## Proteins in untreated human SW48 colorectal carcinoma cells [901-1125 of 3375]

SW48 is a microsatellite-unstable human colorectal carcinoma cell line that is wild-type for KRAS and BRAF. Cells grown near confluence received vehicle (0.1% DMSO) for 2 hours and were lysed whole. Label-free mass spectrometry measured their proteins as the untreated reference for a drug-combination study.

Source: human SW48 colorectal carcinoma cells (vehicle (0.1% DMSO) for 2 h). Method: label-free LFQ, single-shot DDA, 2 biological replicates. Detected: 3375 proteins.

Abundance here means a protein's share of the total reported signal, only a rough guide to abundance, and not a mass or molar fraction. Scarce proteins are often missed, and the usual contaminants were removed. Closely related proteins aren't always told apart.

| rank | symbol | description | abundance (%) |
| --- | --- | --- | --- |
| 901 | TCERG1 | Transcription elongation regulator 1 | 0.016 |
| 902 | PNPT1 | Polyribonucleotide nucleotidyltransferase 1, mitochondrial | 0.016 |
| 903 | PREP | Prolyl endopeptidase | 0.016 |
| 904 | ADI1 | Acireductone dioxygenase | 0.016 |
| 905 | SH3BGRL3 | SH3 domain-binding glutamic acid-rich-like protein 3 | 0.016 |
| 906 | TFG | Protein TFG | 0.016 |
| 907 | PRMT5 | Protein arginine N-methyltransferase 5 | 0.016 |
| 908 | EIF3K | Eukaryotic translation initiation factor 3 subunit K | 0.016 |
| 909 | KPNA2 | Importin subunit alpha-1 | 0.016 |
| 910 | ARPC4 | Actin-related protein 2/3 complex subunit 4 | 0.016 |
| 911 | SRP72 | Signal recognition particle subunit SRP72 | 0.016 |
| 912 | ERP29 | Endoplasmic reticulum resident protein 29 | 0.016 |
| 913 | RBM4 | RNA-binding protein 4 | 0.016 |
| 914 | ZNF207 | BUB3-interacting and GLEBS motif-containing protein ZNF207 | 0.016 |
| 915 | VSNL1 | Visinin-like protein 1 | 0.016 |
| 916 | PSMB3 | Proteasome subunit beta type-3 | 0.016 |
| 917 | RPS23 | Small ribosomal subunit protein uS12 | 0.016 |
| 918 | CNBP | CCHC-type zinc finger nucleic acid binding protein | 0.016 |
| 919 | PDAP1 | 28 kDa heat- and acid-stable phosphoprotein | 0.016 |
| 920 | PSME2 | Proteasome activator complex subunit 2 | 0.016 |
| 921 | SMARCA5 | SWI/SNF-related matrix-associated actin-dependent regulator of chromatin subfamily A member 5 | 0.015 |
| 922 | TAF15 | TATA-binding protein-associated factor 2N | 0.015 |
| 923 | PAFAH1B1 | Platelet-activating factor acetylhydrolase IB subunit beta | 0.015 |
| 924 | PPP2R2A | Serine/threonine-protein phosphatase 2A 55 kDa regulatory subunit B alpha isoform | 0.015 |
| 925 | OPA1 | Dynamin-like GTPase OPA1, mitochondrial | 0.015 |
| 926 | IDE | Insulin-degrading enzyme | 0.015 |
| 927 | PITPNB | Phosphatidylinositol transfer protein beta isoform | 0.015 |
| 928 | CIAPIN1 | Anamorsin | 0.015 |
| 929 | DBNL | Drebrin-like protein | 0.015 |
| 930 | MAGOHB | Protein mago nashi homolog 2 | 0.015 |
| 931 | DNAJC8 | DnaJ homolog subfamily C member 8 | 0.015 |
| 932 | UBTF | Nucleolar transcription factor 1 | 0.015 |
| 933 | NDUFAB1 | Acyl carrier protein, mitochondrial | 0.015 |
| 934 | ANXA6 | Annexin A6 | 0.015 |
| 935 | SAFB | Scaffold attachment factor B1 | 0.015 |
| 936 | PMM2 | Phosphomannomutase 2 | 0.015 |
| 937 | GNPNAT1 | Glucosamine 6-phosphate N-acetyltransferase | 0.015 |
| 938 | VPS29 | Vacuolar protein sorting-associated protein 29 | 0.015 |
| 939 | MYO6 | Unconventional myosin-VI | 0.015 |
| 940 | FDXR | NADPH:adrenodoxin oxidoreductase, mitochondrial | 0.015 |
| 941 | IDH3B | Isocitrate dehydrogenase [NAD] subunit beta, mitochondrial | 0.015 |
| 942 | CAPN2 | Calpain-2 catalytic subunit | 0.015 |
| 943 | SMU1 | WD40 repeat-containing protein SMU1 | 0.015 |
| 944 | BZW2 | eIF5-mimic protein 1 | 0.015 |
| 945 | CYC1 | Cytochrome c1, heme protein, mitochondrial | 0.015 |
| 946 | ARF6 | ADP-ribosylation factor 6 | 0.015 |
| 947 | DCTN1 | Dynactin subunit 1 | 0.015 |
| 948 | NPLOC4 | Nuclear protein localization protein 4 homolog | 0.015 |
| 949 | SRP14 | Signal recognition particle 14 kDa protein | 0.015 |
| 950 | GGCT | Gamma-glutamylcyclotransferase | 0.015 |
| 951 | PES1 | Pescadillo homolog | 0.015 |
| 952 | TWF1 | Twinfilin-1 | 0.015 |
| 953 | AIP | AH receptor-interacting protein | 0.015 |
| 954 | MISP | Mitotic interactor and substrate of PLK1 | 0.015 |
| 955 | TMED9 | Transmembrane emp24 domain-containing protein 9 | 0.015 |
| 956 | IPO9 | Importin-9 | 0.015 |
| 957 | HLA-A | HLA class I histocompatibility antigen, A alpha chain | 0.015 |
| 958 | RPS29 | Small ribosomal subunit protein uS14 | 0.014 |
| 959 | TSN | Translin | 0.014 |
| 960 | MTA2 | Metastasis-associated protein MTA2 | 0.014 |
| 961 | HMGN5 | High mobility group nucleosome-binding domain-containing protein 5 | 0.014 |
| 962 | UBA2 | SUMO-activating enzyme subunit 2 | 0.014 |
| 963 | MAT2B | Methionine adenosyltransferase 2 subunit beta | 0.014 |
| 964 | UBE2M | NEDD8-conjugating enzyme Ubc12 | 0.014 |
| 965 | PRPF6 | Pre-mRNA-processing factor 6 | 0.014 |
| 966 | TST | Thiosulfate sulfurtransferase | 0.014 |
| 967 | NIT2 | Omega-amidase NIT2 | 0.014 |
| 968 | GCLC | Glutamate--cysteine ligase catalytic subunit | 0.014 |
| 969 | SERPINB6 | Serpin B6 | 0.014 |
| 970 | HSPA4L | Heat shock 70 kDa protein 4L | 0.014 |
| 971 | PCYOX1 | Prenylcysteine oxidase 1 | 0.014 |
| 972 | ENO2 | Gamma-enolase | 0.014 |
| 973 | PMPCB | Mitochondrial-processing peptidase subunit beta | 0.014 |
| 974 | COPS4 | COP9 signalosome complex subunit 4 | 0.014 |
| 975 | TMOD3 | Tropomodulin-3 | 0.014 |
| 976 | CCAR1 | Cell division cycle and apoptosis regulator protein 1 | 0.014 |
| 977 | CHERP | Calcium homeostasis endoplasmic reticulum protein | 0.014 |
| 978 | MTHFD1L | Monofunctional C1-tetrahydrofolate synthase, mitochondrial | 0.014 |
| 979 | UCHL3 | Ubiquitin carboxyl-terminal hydrolase isozyme L3 | 0.014 |
| 980 | PGLS | 6-phosphogluconolactonase | 0.014 |
| 981 | NAPG | Gamma-soluble NSF attachment protein | 0.014 |
| 982 | BCAP31 | B-cell receptor-associated protein 31 | 0.014 |
| 983 | ABHD10 | Palmitoyl-protein thioesterase ABHD10, mitochondrial | 0.014 |
| 984 | SAE1 | SUMO-activating enzyme subunit 1 | 0.014 |
| 985 | ERP44 | Endoplasmic reticulum resident protein 44 | 0.014 |
| 986 | MRTO4 | mRNA turnover protein 4 homolog | 0.014 |
| 987 | CPSF6 | Cleavage and polyadenylation specificity factor subunit 6 | 0.014 |
| 988 | RHOG | Rho-related GTP-binding protein RhoG | 0.014 |
| 989 | ATAD3A | ATPase family AAA domain-containing protein 3A | 0.014 |
| 990 | ELAC2 | Zinc phosphodiesterase ELAC protein 2 | 0.014 |
| 991 | AFG3L2 | Mitochondrial inner membrane m-AAA protease component AFG3L2 | 0.014 |
| 992 | RTRAF | RNA transcription, translation and transport factor protein | 0.014 |
| 993 | PPP5C | Serine/threonine-protein phosphatase 5 | 0.014 |
| 994 | SNX1 | Sorting nexin-1 | 0.013 |
| 995 | MYO1D | Unconventional myosin-Id | 0.013 |
| 996 | UBQLN1 | Ubiquilin-1 | 0.013 |
| 997 | CLTB | Clathrin light chain B | 0.013 |
| 998 | CBX5 | Chromobox protein homolog 5 | 0.013 |
| 999 | TUBA4A | Tubulin alpha-4A chain | 0.013 |
| 1000 | COMT | Catechol O-methyltransferase | 0.013 |
| 1001 | CLTA | Clathrin light chain A | 0.013 |
| 1002 | STOML2 | Stomatin-like protein 2, mitochondrial | 0.013 |
| 1003 | ARHGEF1 | Rho guanine nucleotide exchange factor 1 | 0.013 |
| 1004 | SQOR | Sulfide:quinone oxidoreductase, mitochondrial | 0.013 |
| 1005 | ACAT2 | Acetyl-CoA acetyltransferase, cytosolic | 0.013 |
| 1006 | THOP1 | Thimet oligopeptidase | 0.013 |
| 1007 | SEC23A | Protein transport protein Sec23A | 0.013 |
| 1008 | ATP1B1 | Sodium/potassium-transporting ATPase subunit beta-1 | 0.013 |
| 1009 | TCOF1 | Treacle protein | 0.013 |
| 1010 | KPNA4 | Importin subunit alpha-3 | 0.013 |
| 1011 | RRP12 | RRP12-like protein | 0.013 |
| 1012 | OAT | Ornithine aminotransferase, mitochondrial | 0.013 |
| 1013 | EDC4 | Enhancer of mRNA-decapping protein 4 | 0.013 |
| 1014 | RNPS1 | RNA-binding protein with serine-rich domain 1 | 0.013 |
| 1015 | TJP2 | Tight junction protein 2 | 0.013 |
| 1016 | HMGA1 | High mobility group protein HMG-I/HMG-Y | 0.013 |
| 1017 | DYNC1I2 | Cytoplasmic dynein 1 intermediate chain 2 | 0.013 |
| 1018 | APRT | Adenine phosphoribosyltransferase | 0.013 |
| 1019 | ECPAS | Proteasome adapter and scaffold protein ECM29 | 0.013 |
| 1020 | SNX2 | Sorting nexin-2 | 0.013 |
| 1021 | SRP68 | Signal recognition particle subunit SRP68 | 0.013 |
| 1022 | CUL1 | Cullin-1 | 0.013 |
| 1023 | PDLIM2 | PDZ and LIM domain protein 2 | 0.013 |
| 1024 | CDC5L | Cell division cycle 5-like protein | 0.013 |
| 1025 | EPHA2 | Ephrin type-A receptor 2 | 0.013 |
| 1026 | XPO7 | Exportin-7 | 0.013 |
| 1027 | ALDH1A1 | Aldehyde dehydrogenase 1A1 | 0.013 |
| 1028 | ACAA1 | 3-ketoacyl-CoA thiolase, peroxisomal | 0.013 |
| 1029 | FECH | Ferrochelatase, mitochondrial | 0.013 |
| 1030 | AGPS | Alkyldihydroxyacetonephosphate synthase, peroxisomal | 0.013 |
| 1031 | STAT1 | Signal transducer and activator of transcription 1-alpha/beta | 0.013 |
| 1032 | MBNL1 | Muscleblind-like protein 1 | 0.013 |
| 1033 | DLAT | Dihydrolipoyllysine-residue acetyltransferase component of pyruvate dehydrogenase complex, mitochondrial | 0.013 |
| 1034 | PGM1 | Phosphoglucomutase-1 | 0.013 |
| 1035 | PAFAH1B2 | Platelet-activating factor acetylhydrolase IB subunit alpha2 | 0.013 |
| 1036 | HPDL | 4-hydroxyphenylpyruvate dioxygenase-like protein | 0.013 |
| 1037 | SF3B5 | Splicing factor 3B subunit 5 | 0.012 |
| 1038 | PTK7 | Inactive tyrosine-protein kinase 7 | 0.012 |
| 1039 | MTCH2 | Mitochondrial carrier homolog 2 | 0.012 |
| 1040 | TPP2 | Tripeptidyl-peptidase 2 | 0.012 |
| 1041 | PPIL1 | Peptidyl-prolyl cis-trans isomerase-like 1 | 0.012 |
| 1042 | TRMT112 | Multifunctional methyltransferase subunit TRM112-like protein | 0.012 |
| 1043 | H2AC6/H2AC25/H2AC4/… | Histone H2A type 1-C | 0.012 |
| 1044 | SRSF5 | Serine/arginine-rich splicing factor 5 | 0.012 |
| 1045 | HEXIM1 | Protein HEXIM1 | 0.012 |
| 1046 | ELOB | Elongin-B | 0.012 |
| 1047 | SHTN1 | Shootin-1 | 0.012 |
| 1048 | PSMD8 | 26S proteasome non-ATPase regulatory subunit 8 | 0.012 |
| 1049 | CDC42BPB | Serine/threonine-protein kinase MRCK beta | 0.012 |
| 1050 | PRPF4 | U4/U6 small nuclear ribonucleoprotein Prp4 | 0.012 |
| 1051 | CTBP1 | C-terminal-binding protein 1 | 0.012 |
| 1052 | SUMO1/SUMO1P1 | Small ubiquitin-related modifier 1 | 0.012 |
| 1053 | PSMD9 | 26S proteasome non-ATPase regulatory subunit 9 | 0.012 |
| 1054 | TPM2 | Tropomyosin beta chain | 0.012 |
| 1055 | DDX23 | Probable ATP-dependent RNA helicase DDX23 | 0.012 |
| 1056 | GRSF1 | G-rich sequence factor 1 | 0.012 |
| 1057 | RAB5C | Ras-related protein Rab-5C | 0.012 |
| 1058 | TSFM | Elongation factor Ts, mitochondrial | 0.012 |
| 1059 | UBE2D3/UBE2D2 | Ubiquitin-conjugating enzyme E2 D3 | 0.012 |
| 1060 | CLINT1 | Clathrin interactor 1 | 0.012 |
| 1061 | XPNPEP1 | Xaa-Pro aminopeptidase 1 | 0.012 |
| 1062 | MAP2K1 | Dual specificity mitogen-activated protein kinase kinase 1 | 0.012 |
| 1063 | ETHE1 | Persulfide dioxygenase ETHE1, mitochondrial | 0.012 |
| 1064 | SNX3 | Sorting nexin-3 | 0.012 |
| 1065 | PPP1CB | Serine/threonine-protein phosphatase PP1-beta catalytic subunit | 0.012 |
| 1066 | FHL2 | Four and a half LIM domains protein 2 | 0.012 |
| 1067 | NUP205 | Nuclear pore complex protein Nup205 | 0.012 |
| 1068 | GNL3 | Guanine nucleotide-binding protein-like 3 | 0.012 |
| 1069 | CD55 | Complement decay-accelerating factor | 0.012 |
| 1070 | TSC22D1 | TSC22 domain family protein 1 | 0.012 |
| 1071 | ADSS2 | Adenylosuccinate synthetase isozyme 2 | 0.012 |
| 1072 | DIS3 | Exosome complex exonuclease RRP44 | 0.012 |
| 1073 | COX6A1 | Cytochrome c oxidase subunit 6A1, mitochondrial | 0.012 |
| 1074 | UQCRB | Cytochrome b-c1 complex subunit 7 | 0.012 |
| 1075 | OSBP | Oxysterol-binding protein 1 | 0.012 |
| 1076 | PSIP1 | PC4 and SFRS1-interacting protein | 0.012 |
| 1077 | IRF2BP2 | Interferon regulatory factor 2-binding protein 2 | 0.012 |
| 1078 | NDUFS1 | NADH-ubiquinone oxidoreductase 75 kDa subunit, mitochondrial | 0.012 |
| 1079 | HPGD | 15-hydroxyprostaglandin dehydrogenase [NAD(+)] | 0.012 |
| 1080 | NCBP1 | Nuclear cap-binding protein subunit 1 | 0.012 |
| 1081 | NUP62 | Nuclear pore glycoprotein p62 | 0.012 |
| 1082 | DDOST | Dolichyl-diphosphooligosaccharide--protein glycosyltransferase 48 kDa subunit | 0.012 |
| 1083 | AP3B1 | AP-3 complex subunit beta-1 | 0.012 |
| 1084 | ZFR | Zinc finger RNA-binding protein | 0.012 |
| 1085 | SEC22B | Vesicle-trafficking protein SEC22b | 0.012 |
| 1086 | UQCRH | Cytochrome b-c1 complex subunit 6, mitochondrial | 0.012 |
| 1087 | MACROD1 | ADP-ribose glycohydrolase MACROD1 | 0.012 |
| 1088 | GPD2 | Glycerol-3-phosphate dehydrogenase, mitochondrial | 0.012 |
| 1089 | RTN4 | Reticulon-4 | 0.012 |
| 1090 | AP1G1 | AP-1 complex subunit gamma-1 | 0.012 |
| 1091 | EBNA1BP2 | Probable rRNA-processing protein EBP2 | 0.012 |
| 1092 | PPID | Peptidyl-prolyl cis-trans isomerase D | 0.012 |
| 1093 | SRSF11 | Serine/arginine-rich splicing factor 11 | 0.011 |
| 1094 | AK1 | Adenylate kinase isoenzyme 1 | 0.011 |
| 1095 | JPT2 | Jupiter microtubule associated homolog 2 | 0.011 |
| 1096 | PDCD5 | Programmed cell death protein 5 | 0.011 |
| 1097 | NAA50 | N-alpha-acetyltransferase 50 | 0.011 |
| 1098 | SUCLG2 | Succinate--CoA ligase [GDP-forming] subunit beta, mitochondrial | 0.011 |
| 1099 | GORASP2 | Golgi reassembly-stacking protein 2 | 0.011 |
| 1100 | IVD | Isovaleryl-CoA dehydrogenase, mitochondrial | 0.011 |
| 1101 | COPS2 | COP9 signalosome complex subunit 2 | 0.011 |
| 1102 | SSR4 | Translocon-associated protein subunit delta | 0.011 |
| 1103 | NUP50 | Nuclear pore complex protein Nup50 | 0.011 |
| 1104 | PFAS | Phosphoribosylformylglycinamidine synthase | 0.011 |
| 1105 | PSPH | Phosphoserine phosphatase | 0.011 |
| 1106 | RRP1B | Ribosomal RNA processing protein 1 homolog B | 0.011 |
| 1107 | SEC16A | Protein transport protein Sec16A | 0.011 |
| 1108 | SDF4 | 45 kDa calcium-binding protein | 0.011 |
| 1109 | ATOX1 | Copper transport protein ATOX1 | 0.011 |
| 1110 | HAT1 | Histone acetyltransferase type B catalytic subunit | 0.011 |
| 1111 | PNN | Pinin | 0.011 |
| 1112 | GAA | Lysosomal alpha-glucosidase | 0.011 |
| 1113 | ATP6V1B2 | V-type proton ATPase subunit B, brain isoform | 0.011 |
| 1114 | SGTA | Small glutamine-rich tetratricopeptide repeat-containing protein alpha | 0.011 |
| 1115 | PCMT1 | Protein-L-isoaspartate(D-aspartate) O-methyltransferase | 0.011 |
| 1116 | UFD1 | Ubiquitin recognition factor in ER-associated degradation protein 1 | 0.011 |
| 1117 | LRRFIP1 | Leucine-rich repeat flightless-interacting protein 1 | 0.011 |
| 1118 | PIR | Pirin | 0.011 |
| 1119 | TICAM2/TMED7 | TIR domain-containing adapter molecule 2 | 0.011 |
| 1120 | TPD52L1 | Tumor protein D53 | 0.011 |
| 1121 | ZNF326 | DBIRD complex subunit ZNF326 | 0.011 |
| 1122 | RPA3 | Replication protein A 14 kDa subunit | 0.011 |
| 1123 | VPS26A | Vacuolar protein sorting-associated protein 26A | 0.011 |
| 1124 | TFAM | Transcription factor A, mitochondrial | 0.011 |
| 1125 | SH3BGRL | Adapter SH3BGRL | 0.011 |